JEQ12_011383 – Cathepsin D, Ovis aries

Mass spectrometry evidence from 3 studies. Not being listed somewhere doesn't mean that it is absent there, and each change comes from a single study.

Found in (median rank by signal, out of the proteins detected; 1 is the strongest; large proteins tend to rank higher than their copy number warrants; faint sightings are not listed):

• liver [#290 of 4800 (1 study)]
• lymphatic muscle cells [#140 of 770 (1 study)]

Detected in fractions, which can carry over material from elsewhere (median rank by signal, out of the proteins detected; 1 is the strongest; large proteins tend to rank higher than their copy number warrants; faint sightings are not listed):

• amniotic epithelial cells, microvesicle-depleted culture medium [#310 of 2100 (1 study)]